== Ubiquitin-activating enzyme (PF3D7_1333200) in Plasmodium falciparum ==

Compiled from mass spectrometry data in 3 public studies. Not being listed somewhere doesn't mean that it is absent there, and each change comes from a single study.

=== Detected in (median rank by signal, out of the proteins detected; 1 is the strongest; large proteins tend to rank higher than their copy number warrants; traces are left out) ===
  cultured cells	no. 1500 of 3800 (2 studies, 650 to 2300)
  gametocytes	no. 1800 of 4300 (1 study)
  asexual blood stage (Plasmodium falciparum with Homo sapiens)	no. 2800 of 5900 (1 study)